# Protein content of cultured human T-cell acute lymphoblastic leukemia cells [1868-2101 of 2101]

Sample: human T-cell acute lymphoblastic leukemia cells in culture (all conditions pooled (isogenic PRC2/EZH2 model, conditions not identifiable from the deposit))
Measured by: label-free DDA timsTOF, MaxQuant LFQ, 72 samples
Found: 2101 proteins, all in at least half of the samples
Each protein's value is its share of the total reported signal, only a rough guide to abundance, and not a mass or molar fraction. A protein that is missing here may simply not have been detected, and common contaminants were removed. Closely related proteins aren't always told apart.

1868. Zinc finger CCCH-type antiviral protein 1 (ZC3HAV1) | 29 ppm, found in 50 of 72
1869. 2,4-dienoyl-CoA reductase [(3E)-enoyl-CoA-producing], mitochondrial (DECR1) | 29 ppm, found in 46 of 72
1870. Neuroblast differentiation-associated protein AHNAK (AHNAK) | 29 ppm, found in 53 of 72
1871. TELO2-interacting protein 2 (TTI2) | 29 ppm, found in 47 of 72
1872. Syntaxin-16 (STX16) | 29 ppm, found in 52 of 72
1873. Serine/threonine-protein kinase Nek9 (NEK9) | 29 ppm, found in 40 of 72
1874. Aspartate aminotransferase, cytoplasmic (GOT1) | 29 ppm, found in 42 of 72
1875. Serine beta-lactamase-like protein LACTB, mitochondrial (LACTB) | 28 ppm, found in 50 of 72
1876. Cleavage stimulation factor subunit 3 (CSTF3) | 28 ppm, found in 41 of 72
1877. Cleavage and polyadenylation specificity factor subunit 4 (CPSF4) | 28 ppm, found in 55 of 72
1878. Nicotinamide phosphoribosyltransferase (NAMPT) | 28 ppm, found in 47 of 72
1879. WD repeat-containing protein 75 (WDR75) | 28 ppm, found in 47 of 72
1880. Inosine-5'-monophosphate dehydrogenase 1 (IMPDH1) | 27 ppm, found in 38 of 72
1881. Glycylpeptide N-tetradecanoyltransferase 1 (NMT1) | 27 ppm, found in 46 of 72
1882. Centrosomal protein of 131 kDa (CEP131) | 27 ppm, found in 57 of 72
1883. Aldehyde dehydrogenase family 16 member A1 (ALDH16A1) | 27 ppm, found in 44 of 72
1884. AP-2 complex subunit alpha-1 (AP2A1) | 27 ppm, found in 54 of 72
1885. Small subunit processome component 20 homolog (UTP20) | 27 ppm, found in 55 of 72
1886. 7SK snRNA methylphosphate capping enzyme (MEPCE) | 27 ppm, found in 40 of 72
1887. Anaphase-promoting complex subunit 4 (ANAPC4) | 27 ppm, found in 36 of 72
1888. Gamma-tubulin complex component 2 (TUBGCP2) | 27 ppm, found in 59 of 72
1889. Golgin subfamily A member 2 (GOLGA2) | 27 ppm, found in 45 of 72
1890. Phosphorylated adapter RNA export protein (PHAX) | 27 ppm, found in 63 of 72
1891. Dual specificity mitogen-activated protein kinase kinase 2 (MAP2K2) | 27 ppm, found in 58 of 72
1892. Hepatocyte growth factor-regulated tyrosine kinase substrate (HGS) | 27 ppm, found in 44 of 72
1893. Zinc finger protein 24 (ZNF24) | 27 ppm, found in 60 of 72
1894. Mitochondrial disaggregase (CLPB) | 27 ppm, found in 58 of 72
1895. Protein flightless-1 homolog (FLII) | 26 ppm, found in 54 of 72
1896. Protein 4.1 (EPB41) | 26 ppm, found in 42 of 72
1897. NF-kappa-B-repressing factor (NKRF) | 26 ppm, found in 56 of 72
1898. Cleavage and polyadenylation specificity factor subunit 1 (CPSF1) | 26 ppm, found in 50 of 72
1899. C-type mannose receptor 2 (MRC2) | 26 ppm, found in 52 of 72
1900. Nuclear cap-binding protein subunit 3 (NCBP3) | 26 ppm, found in 37 of 72
1901. Mitochondrial import inner membrane translocase subunit Tim8 A (TIMM8A) | 26 ppm, found in 45 of 72
1902. Serine--tRNA ligase, mitochondrial (SARS2) | 26 ppm, found in 52 of 72
1903. Beta/gamma crystallin domain-containing protein 1 (CRYBG1) | 26 ppm, found in 54 of 72
1904. Exocyst complex component 1 (EXOC1) | 26 ppm, found in 52 of 72
1905. Microtubule-associated protein tau (MAPT) | 26 ppm, found in 58 of 72
1906. Deoxyhypusine synthase (DHPS) | 26 ppm, found in 43 of 72
1907. Casein kinase I isoform alpha (CSNK1A1/CSNK1A1L) | 26 ppm, found in 44 of 72
1908. Nuclear pore complex protein Nup160 (NUP160) | 25 ppm, found in 49 of 72
1909. Guanine nucleotide-binding protein subunit alpha-14 (GNA14) | 25 ppm, found in 45 of 72
1910. Transcription factor Sp3 (SP3) | 25 ppm, found in 38 of 72
1911. Protein NipSnap homolog 2 (NIPSNAP2) | 25 ppm, found in 51 of 72
1912. COP9 signalosome complex subunit 3 (COPS3) | 25 ppm, found in 55 of 72
1913. Prolyl 4-hydroxylase subunit alpha-1 (P4HA1) | 25 ppm, found in 52 of 72
1914. G patch domain-containing protein 1 (GPATCH1) | 25 ppm, found in 41 of 72
1915. Protein THEM6 (THEM6) | 25 ppm, found in 40 of 72
1916. Aminopeptidase B (RNPEP) | 25 ppm, found in 41 of 72
1917. Syntaxin-18 (STX18) | 25 ppm, found in 51 of 72
1918. Zinc finger CCCH domain-containing protein 4 (ZC3H4) | 24 ppm, found in 49 of 72
1919. WD repeat and HMG-box DNA-binding protein 1 (WDHD1) | 24 ppm, found in 53 of 72
1920. Calponin-3 (CNN3) | 24 ppm, found in 40 of 72
1921. Zinc finger protein 787 (ZNF787) | 24 ppm, found in 51 of 72
1922. Multidrug resistance-associated protein 1 (ABCC1) | 24 ppm, found in 39 of 72
1923. Brefeldin A-inhibited guanine nucleotide-exchange protein 1 (ARFGEF1) | 24 ppm, found in 38 of 72
1924. Sperm-associated antigen 5 (SPAG5) | 24 ppm, found in 47 of 72
1925. Transmembrane 9 superfamily member 4 (TM9SF4) | 24 ppm, found in 44 of 72
1926. Protein FRG1 (FRG1) | 24 ppm, found in 44 of 72
1927. Arfaptin-1 (ARFIP1) | 24 ppm, found in 52 of 72
1928. Protein LLP homolog (LLPH) | 24 ppm, found in 59 of 72
1929. Calpastatin (CAST) | 24 ppm, found in 42 of 72
1930. Succinate--CoA ligase [ADP-forming] subunit beta, mitochondrial (SUCLA2) | 23 ppm, found in 44 of 72
1931. TRAF3-interacting JNK-activating modulator (TRAF3IP3) | 23 ppm, found in 53 of 72
1932. Cytoplasmic dynein 1 light intermediate chain 1 (DYNC1LI1) | 23 ppm, found in 52 of 72
1933. ER membrane protein complex subunit 2 (EMC2) | 23 ppm, found in 50 of 72
1934. Importin-11 (IPO11) | 23 ppm, found in 43 of 72
1935. Translation machinery-associated protein 7 (TMA7) | 23 ppm, found in 43 of 72
1936. Guanylate-binding protein 1 (GBP1) | 23 ppm, found in 50 of 72
1937. Ubiquitin-like FUBI-ribosomal protein eS30 fusion protein (FAU) | 23 ppm, found in 42 of 72
1938. Peroxisomal membrane protein 11B (PEX11B) | 23 ppm, found in 39 of 72
1939. B-cell receptor-associated protein 29 (BCAP29) | 23 ppm, found in 44 of 72
1940. Splicing factor, suppressor of white-apricot homolog (SFSWAP) | 22 ppm, found in 48 of 72
1941. Xaa-Pro dipeptidase (PEPD) | 22 ppm, found in 44 of 72
1942. Acyl-protein thioesterase 2 (LYPLA2) | 22 ppm, found in 48 of 72
1943. Dipeptidyl peptidase 1 (CTSC) | 22 ppm, found in 38 of 72
1944. Kinesin-like protein KIFC1 (KIFC1) | 22 ppm, found in 60 of 72
1945. SAM and SH3 domain-containing protein 3 (SASH3) | 22 ppm, found in 38 of 72
1946. Protein phosphatase 1A (PPM1A) | 22 ppm, found in 36 of 72
1947. Double-strand-break repair protein rad21 homolog (RAD21) | 22 ppm, found in 37 of 72
1948. Ribosomal RNA-processing protein 8 (RRP8) | 22 ppm, found in 52 of 72
1949. KRR1 small subunit processome component homolog (KRR1) | 21 ppm, found in 38 of 72
1950. Exportin-7 (XPO7) | 21 ppm, found in 56 of 72
1951. Small ribosomal subunit protein mS25 (MRPS25) | 21 ppm, found in 46 of 72
1952. Bleomycin hydrolase (BLMH) | 21 ppm, found in 42 of 72
1953. Porphobilinogen deaminase (HMBS) | 21 ppm, found in 43 of 72
1954. Large ribosomal subunit protein eL29 (RPL29) | 21 ppm, found in 42 of 72
1955. Pericentriolar material 1 protein (PCM1) | 21 ppm, found in 42 of 72
1956. Succinate dehydrogenase [ubiquinone] iron-sulfur subunit, mitochondrial (SDHB) | 21 ppm, found in 43 of 72
1957. La-related protein 4 (LARP4) | 21 ppm, found in 37 of 72
1958. Chromatin assembly factor 1 subunit A (CHAF1A) | 21 ppm, found in 43 of 72
1959. Nuclear pore glycoprotein p62 (NUP62) | 21 ppm, found in 45 of 72
1960. Cleavage and polyadenylation specificity factor subunit 2 (CPSF2) | 20 ppm, found in 52 of 72
1961. DNA-directed RNA polymerase I subunit RPA49 (POLR1E) | 20 ppm, found in 57 of 72
1962. Ubiquitin carboxyl-terminal hydrolase 3 (USP3) | 20 ppm, found in 36 of 72
1963. RNA polymerase II-associated protein 1 (RPAP1) | 20 ppm, found in 42 of 72
1964. Chromosome transmission fidelity protein 18 homolog (CHTF18) | 20 ppm, found in 53 of 72
1965. Protein phosphatase 3 catalytic subunit alpha (PPP3CA/PPP3CB) | 20 ppm, found in 49 of 72
1966. Death domain-associated protein 6 (DAXX) | 20 ppm, found in 40 of 72
1967. Synaptojanin-2-binding protein (SYNJ2BP) | 20 ppm, found in 39 of 72
1968. General transcription factor 3C polypeptide 1 (GTF3C1) | 20 ppm, found in 47 of 72
1969. Protein Niban 1 (NIBAN1) | 20 ppm, found in 46 of 72
1970. Ras-responsive element-binding protein 1 (RREB1) | 20 ppm, found in 46 of 72
1971. Ribonuclease H2 subunit C (RNASEH2C) | 20 ppm, found in 45 of 72
1972. Cell division control protein 42 homolog (CDC42) | 20 ppm, found in 50 of 72
1973. ADP-ribose glycohydrolase OARD1 (OARD1) | 20 ppm, found in 53 of 72
1974. RNA exonuclease 4 (REXO4) | 19 ppm, found in 50 of 72
1975. C-terminal-binding protein 2 (CTBP2) | 19 ppm, found in 37 of 72
1976. Elongin-B (ELOB) | 19 ppm, found in 44 of 72
1977. WD repeat-containing protein 76 (WDR76) | 19 ppm, found in 38 of 72
1978. Probable ATP-dependent RNA helicase DDX56 (DDX56) | 19 ppm, found in 43 of 72
1979. Ankyrin repeat domain-containing protein 17 (ANKRD17) | 19 ppm, found in 42 of 72
1980. Intermembrane lipid transfer protein VPS13A (VPS13A) | 19 ppm, found in 45 of 72
1981. Mediator of RNA polymerase II transcription subunit 24 (MED24) | 19 ppm, found in 47 of 72
1982. Actin-histidine N-methyltransferase (SETD3) | 19 ppm, found in 46 of 72
1983. Spindlin-1 (SPIN1) | 19 ppm, found in 37 of 72
1984. Vinculin (VCL) | 19 ppm, found in 44 of 72
1985. SAP30-binding protein (SAP30BP) | 19 ppm, found in 40 of 72
1986. Leucine--tRNA ligase, mitochondrial (LARS2) | 19 ppm, found in 41 of 72
1987. Signal transducer and activator of transcription 3 (STAT3) | 19 ppm, found in 41 of 72
1988. Protein VAC14 homolog (VAC14) | 19 ppm, found in 36 of 72
1989. Nucleolar protein 16 (NOP16) | 19 ppm, found in 40 of 72
1990. Gametocyte-specific factor 1 (GTSF1) | 18 ppm, found in 44 of 72
1991. Small ribosomal subunit protein uS5m (MRPS5) | 18 ppm, found in 45 of 72
1992. Four and a half LIM domains protein 1 (FHL1) | 18 ppm, found in 56 of 72
1993. Ataxin-2 (ATXN2) | 18 ppm, found in 55 of 72
1994. RNA-binding protein 28 (RBM28) | 18 ppm, found in 40 of 72
1995. Nipped-B-like protein (NIPBL) | 18 ppm, found in 45 of 72
1996. Tropomyosin alpha-1 chain (TPM1) | 18 ppm, found in 39 of 72
1997. CLIP-associating protein 2 (CLASP2) | 18 ppm, found in 49 of 72
1998. Prefoldin subunit 3 (VBP1) | 18 ppm, found in 48 of 72
1999. Protein regulator of cytokinesis 1 (PRC1) | 18 ppm, found in 52 of 72
2000. Vesicle-associated membrane protein 7 (VAMP7) | 18 ppm, found in 41 of 72
2001. Palmitoyltransferase ZDHHC13 (ZDHHC13) | 17 ppm, found in 44 of 72
2002. Phosphatidylserine synthase 1 (PTDSS1) | 17 ppm, found in 48 of 72
2003. NAD-dependent protein deacylase sirtuin-6 (SIRT6) | 17 ppm, found in 41 of 72
2004. Tonsoku-like protein (TONSL) | 17 ppm, found in 50 of 72
2005. E3 ubiquitin-protein ligase TRIM65 (TRIM65) | 17 ppm, found in 42 of 72
2006. ATP synthase mitochondrial F1 complex assembly factor 1 (ATPAF1) | 17 ppm, found in 36 of 72
2007. UV excision repair protein RAD23 homolog B (RAD23B) | 17 ppm, found in 44 of 72
2008. Structural maintenance of chromosomes protein 6 (SMC6) | 17 ppm, found in 47 of 72
2009. Exosome complex component RRP45 (EXOSC9) | 17 ppm, found in 46 of 72
2010. Lariat debranching enzyme (DBR1) | 17 ppm, found in 41 of 72
2011. Protein transport protein Sec24C (SEC24C) | 17 ppm, found in 36 of 72
2012. RNA-binding protein 26 (RBM26) | 17 ppm, found in 45 of 72
2013. Formin-binding protein 1 (FNBP1) | 17 ppm, found in 57 of 72
2014. CCR4-NOT transcription complex subunit 1 (CNOT1) | 17 ppm, found in 39 of 72
2015. Gamma-enolase (ENO2) | 17 ppm, found in 37 of 72
2016. 2-oxoisovalerate dehydrogenase subunit alpha, mitochondrial (BCKDHA) | 16 ppm, found in 39 of 72
2017. Lysine-specific demethylase 9 (RSBN1) | 16 ppm, found in 36 of 72
2018. Protein dpy-30 homolog (DPY30) | 16 ppm, found in 51 of 72
2019. RNA demethylase ALKBH5 (ALKBH5) | 16 ppm, found in 40 of 72
2020. G patch domain-containing protein 8 (GPATCH8) | 16 ppm, found in 46 of 72
2021. Transformation/transcription domain-associated protein (TRRAP) | 16 ppm, found in 41 of 72
2022. Secernin-1 (SCRN1) | 16 ppm, found in 36 of 72
2023. Nucleoporin NUP35 (NUP35) | 15 ppm, found in 38 of 72
2024. Glutamate--cysteine ligase catalytic subunit (GCLC) | 15 ppm, found in 42 of 72
2025. Eukaryotic translation initiation factor 3 subunit J (EIF3J) | 15 ppm, found in 50 of 72
2026. Rab GTPase-binding effector protein 2 (RABEP2) | 15 ppm, found in 38 of 72
2027. Tyrosine--tRNA ligase, mitochondrial (YARS2) | 15 ppm, found in 39 of 72
2028. Sarcolemmal membrane-associated protein (SLMAP) | 15 ppm, found in 38 of 72
2029. E3 ubiquitin-protein ligase UHRF2 (UHRF2) | 15 ppm, found in 38 of 72
2030. Thioredoxin-related transmembrane protein 4 (TMX4) | 15 ppm, found in 38 of 72
2031. Polycomb protein SUZ12 (SUZ12) | 15 ppm, found in 40 of 72
2032. E3 SUMO-protein ligase NSE2 (NSMCE2) | 15 ppm, found in 45 of 72
2033. SWI/SNF-related matrix-associated actin-dependent regulator of chromatin subfamily A member 2 (SMARCA2) | 15 ppm, found in 37 of 72
2034. Adenylate kinase 4, mitochondrial (AK4) | 15 ppm, found in 51 of 72
2035. Small ubiquitin-related modifier 1 (SUMO1/SUMO1P1) | 14 ppm, found in 37 of 72
2036. DnaJ homolog subfamily B member 12 (DNAJB12) | 14 ppm, found in 39 of 72
2037. Nuclear inhibitor of protein phosphatase 1 (PPP1R8) | 14 ppm, found in 44 of 72
2038. Fumarate hydratase, mitochondrial (FH) | 14 ppm, found in 38 of 72
2039. EARP and GARP complex-interacting protein 1 (EIPR1) | 14 ppm, found in 37 of 72
2040. Death-inducer obliterator 1 (DIDO1) | 14 ppm, found in 40 of 72
2041. Rho GTPase-activating protein 30 (ARHGAP30) | 14 ppm, found in 40 of 72
2042. Calcium/calmodulin-dependent protein kinase type IV (CAMK4) | 14 ppm, found in 37 of 72
2043. ATPase family AAA domain-containing protein 2B (ATAD2B) | 14 ppm, found in 38 of 72
2044. Putative protein-lysine deacylase ABHD14B (ABHD14B) | 14 ppm, found in 37 of 72
2045. Sulfhydryl oxidase 2 (QSOX2) | 14 ppm, found in 41 of 72
2046. Guanine nucleotide-binding protein-like 1 (GNL1) | 14 ppm, found in 38 of 72
2047. Methylosome protein WDR77 (WDR77) | 14 ppm, found in 44 of 72
2048. Bis(5'-nucleosyl)-tetraphosphatase [asymmetrical] (NUDT2) | 14 ppm, found in 37 of 72
2049. Double-strand break repair protein MRE11 (MRE11) | 13 ppm, found in 49 of 72
2050. E3 ubiquitin-protein ligase CBL (CBL/CBLB) | 13 ppm, found in 47 of 72
2051. 26S proteasome non-ATPase regulatory subunit 8 (PSMD8) | 13 ppm, found in 42 of 72
2052. Pachytene checkpoint protein 2 homolog (TRIP13) | 13 ppm, found in 48 of 72
2053. TP53-binding protein 1 (TP53BP1) | 13 ppm, found in 37 of 72
2054. Kinesin-like protein KIF2C (KIF2C) | 13 ppm, found in 40 of 72
2055. Kinesin-like protein KIF15 (KIF15) | 13 ppm, found in 36 of 72
2056. Serine/threonine-protein phosphatase 2A 65 kDa regulatory subunit A beta isoform (PPP2R1B) | 13 ppm, found in 36 of 72
2057. Ribosomal oxygenase 2 (RIOX2) | 13 ppm, found in 43 of 72
2058. Oxysterol-binding protein-related protein 11 (OSBPL11) | 12 ppm, found in 39 of 72
2059. Palmitoyl-protein thioesterase 1 (PPT1) | 12 ppm, found in 36 of 72
2060. Cyclin-dependent kinase 12 (CDK12) | 12 ppm, found in 42 of 72
2061. GRIP and coiled-coil domain-containing protein 2 (GCC2) | 12 ppm, found in 38 of 72
2062. Origin recognition complex subunit 3 (ORC3) | 12 ppm, found in 41 of 72
2063. Replication factor C subunit 1 (RFC1) | 12 ppm, found in 46 of 72
2064. Prefoldin subunit 1 (PFDN1) | 12 ppm, found in 39 of 72
2065. Ubiquitin carboxyl-terminal hydrolase 36 (USP36) | 12 ppm, found in 36 of 72
2066. Transmembrane protein 209 (TMEM209) | 12 ppm, found in 37 of 72
2067. Epidermal growth factor receptor substrate 15 (EPS15) | 11 ppm, found in 36 of 72
2068. Protein Mis18-alpha (MIS18A) | 11 ppm, found in 36 of 72
2069. Exportin-T (XPOT) | 11 ppm, found in 37 of 72
2070. Protein PRRC2A (PRRC2A) | 11 ppm, found in 38 of 72
2071. Sphingosine-1-phosphate lyase 1 (SGPL1) | 11 ppm, found in 47 of 72
2072. Chromosome-associated kinesin KIF4A (KIF4A) | 11 ppm, found in 39 of 72
2073. Transcriptional repressor p66-beta (GATAD2B) | 11 ppm, found in 36 of 72
2074. Glucosamine-6-phosphate deaminase 1 (GNPDA1) | 10 ppm, found in 36 of 72
2075. Glutaredoxin-related protein 5, mitochondrial (GLRX5) | 10 ppm, found in 38 of 72
2076. MRG/MORF4L-binding protein (MRGBP) | 10 ppm, found in 37 of 72
2077. RNA-binding protein FXR2 (FXR2) | 9.9 ppm, found in 47 of 72
2078. Zinc finger protein 569 (ZNF569) | 9.9 ppm, found in 37 of 72
2079. Zinc finger MYM-type protein 2 (ZMYM2) | 9.9 ppm, found in 37 of 72
2080. Stromal interaction molecule 1 (STIM1) | 9.8 ppm, found in 41 of 72
2081. Cyclin-G-associated kinase (GAK) | 9.5 ppm, found in 38 of 72
2082. Elongin-A (ELOA) | 9.5 ppm, found in 44 of 72
2083. Glycogen synthase kinase-3 beta (GSK3B) | 9.2 ppm, found in 39 of 72
2084. Lysine-rich nucleolar protein 1 (KNOP1) | 9 ppm, found in 37 of 72
2085. Inactive hydroxysteroid dehydrogenase-like protein 1 (HSDL1) | 8.9 ppm, found in 40 of 72
2086. E3 ubiquitin-protein ligase RNF114 (RNF114) | 8.8 ppm, found in 47 of 72
2087. Terminal nucleotidyltransferase 4B (TENT4B) | 8.3 ppm, found in 42 of 72
2088. Nucleoside diphosphate kinase homolog 7 (NME7) | 8.1 ppm, found in 43 of 72
2089. Microtubule-actin cross-linking factor 1, isoforms 1/2/3/4/5 (MACF1) | 8.1 ppm, found in 47 of 72
2090. Beta-hexosaminidase subunit alpha (HEXA) | 7.9 ppm, found in 40 of 72
2091. Leupaxin (LPXN) | 7.8 ppm, found in 39 of 72
2092. HMG domain-containing protein 4 (HMGXB4) | 7.5 ppm, found in 38 of 72
2093. Transmembrane protein 106B (TMEM106B) | 7.2 ppm, found in 38 of 72
2094. Selenocysteine lyase (SCLY) | 6.8 ppm, found in 37 of 72
2095. Osteoclast-stimulating factor 1 (OSTF1) | 6.7 ppm, found in 40 of 72
2096. Zinc finger protein 362 (ZNF362) | 6.3 ppm, found in 36 of 72
2097. Selenoprotein H (SELENOH) | 6.3 ppm, found in 37 of 72
2098. Protein DDI1 homolog 2 (DDI2) | 6.2 ppm, found in 37 of 72
2099. Ras suppressor protein 1 (RSU1) | 6.1 ppm, found in 39 of 72
2100. Creatine kinase U-type, mitochondrial (CKMT1A) | 5.4 ppm, found in 37 of 72
2101. Nucleoporin SEH1 (SEH1L) | 5.1 ppm, found in 43 of 72